Title: 5-oxoprolinase (Oplah) in Rattus norvegicus

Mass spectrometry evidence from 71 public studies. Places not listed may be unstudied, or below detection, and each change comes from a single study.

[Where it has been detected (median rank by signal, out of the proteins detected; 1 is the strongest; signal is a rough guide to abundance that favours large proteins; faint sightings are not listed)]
NR8383 cells  rank 130 of 1300 (1 study)
C6 cells  rank 280 of 1300 (1 study)
kidney  rank 530 of 4000 (6 studies, 310 to 630)
NR8383 macrophages  rank 360 of 1300 (1 study)
urine  rank 460 of 1900 (1 study)
kidney tubules  rank 940 of 5900 (1 study)
prostate  rank 780 of 3900 (1 study)
right ventricle  rank 930 of 5300 (1 study)
left atrium  rank 960 of 5600 (1 study)
left ventricle  rank 970 of 5400 (1 study)
right atrium  rank 1000 of 5700 (1 study)
neurointermediate lobe of pituitary  rank 1200 of 7400 (2 studies)
astrocytes  rank 840 of 3700 (1 study)
cerebellum molecular layer  rank 1100 of 5100 (1 study)
ependymal cells  rank 550 of 1100 (1 study)
plantaris muscle  rank 580 of 1100 (1 study)
liver  rank 1000 of 3300 (13 studies, middle half 650 to 1100)
PC12 cells  rank 970 of 2900 (2 studies, 890 to 1000)
heart left ventricle  rank 1100 of 3300 (4 studies, 550 to 1900)
submandibular gland  rank 1300 of 4700 (1 study)
heart ventricle  rank 940 of 2100 (1 study)
skeletal muscle  rank 1100 of 2600 (2 studies)
spleen  rank 1200 of 2600 (1 study)
frontal cortex  rank 1800 of 5800 (2 studies, 1400 to 2300)
glomerulus  rank 1900 of 6200 (1 study)
primary hepatocytes  rank 1100 of 2200 (1 study)
spinal cord  rank 1900 of 5500 (4 studies, 110 to 3400)
cerebellar white matter  rank 1800 of 4900 (1 study)
muscle  rank 990 of 1400 (1 study)
cochlea  rank 1200 of 2000 (1 study)
testis  rank 2000 of 5600 (1 study)
hippocampus  rank 2100 of 5600 (5 studies, 1600 to 4200)
heart  rank 1800 of 4400 (7 studies, 1200 to 2700)
medial prefrontal cortex  rank 1900 of 4500 (1 study)
cerebral cortex  rank 1800 of 3900 (1 study)
lung  rank 2500 of 7600 (2 studies, 2200 to 2800)
cardiomyocyte-neuron co-culture  rank 1400 of 2500 (1 study)
cardiomyocytes  rank 2000 of 4000 (3 studies, 1700 to 2300)
oligodendrocyte precursor cells  rank 2100 of 3400 (1 study)
lateral septum  rank 2200 of 3800 (1 study)
nucleus accumbens  rank 2800 of 5900 (2 studies, 2500 to 3200)
trigeminal ganglion  rank 2600 of 4800 (1 study)
bone marrow mesenchymal stromal cells  rank 3500 of 7300 (1 study)
Sertoli cells  rank 2800 of 4400 (1 study)
cultured neuronal cells  rank 3300 of 6300 (1 study)
spermatids  rank 2800 of 4200 (1 study)
medial amygdala  rank 3100 of 4500 (1 study)
primitive heart tube  rank 3900 of 7100 (1 study)

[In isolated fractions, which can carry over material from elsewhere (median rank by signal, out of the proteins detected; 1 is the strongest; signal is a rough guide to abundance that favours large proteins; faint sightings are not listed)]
juxtamedullary renal cortex, depleted of abundant proteins  rank 330 of 1500 (1 study)
outer renal cortex, depleted of abundant proteins  rank 350 of 1500 (1 study)

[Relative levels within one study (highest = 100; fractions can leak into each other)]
kidney 100, liver 29, skeletal muscle 16, spleen 16, down to testis 5
kidney 100, skeletal muscle 14, testis 7, lung 6

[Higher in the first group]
hypoxia-ischemia with placebo vs sham surgery, in right brain hemisphere of postnatal day 7 Wistar rat pups: 5.3x (n=12)
NHE6 knockout vs wild type, in hippocampus of 8.5-month-old male rats: 1.3x (n=7)
7-day myotubes vs undifferentiated myoblasts, in membrane-enriched fraction of rat L6 myoblast cell line differentiated into myotubes: 1.8x (n=3)

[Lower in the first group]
pregnancy (day 18 of gestation) vs non-pregnant, in liver of adult female Wistar rats: 1.5x (n=7)

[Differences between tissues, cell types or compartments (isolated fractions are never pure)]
brain vs liver, in Rattus norvegicus: 2.4x lower (n=3)
kidney vs lung, in Rattus norvegicus: 19x higher (n=8, technical repeats)
kidney vs liver, in Rattus norvegicus: 2.3x higher (n=3)
tubules vs glomeruli, after ex vivo perifusion, in Rattus norvegicus: 3.2x higher (n=3)
liver vs brain, in Rattus norvegicus: 5.4x higher (n=8, technical repeats)
lung vs kidney, in Rattus norvegicus: 18x lower (n=4)
leg muscle vs kidney, in Rattus norvegicus: 6.5x lower (n=4)
testis vs liver, both fresh frozen, in Rattus norvegicus: 2.6x lower (n=4)
testis vs kidney, in Rattus norvegicus: 13x lower (n=4)
testis vs liver, in Rattus norvegicus: 2.6x lower (n=3)